**Felis catus COL1A1 (Collagen type I alpha 1 chain)**

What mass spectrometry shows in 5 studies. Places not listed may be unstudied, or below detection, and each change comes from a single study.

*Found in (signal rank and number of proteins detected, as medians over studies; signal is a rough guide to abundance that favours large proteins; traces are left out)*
* connective tissue; no. 1 of 1800 (1 study)
* adipose tissue; no. 97 of 350 (1 study)
* heart; no. 130 of 530 (1 study)
* blood serum; no. 280 of 1600 (1 study)
* oocytes; no. 560 of 3200 (1 study)
* skeletal muscle; no. 780 of 2100 (1 study)
* renal medulla; no. 850 of 2400 (1 study)
* renal cortex; no. 1200 of 2600 (1 study)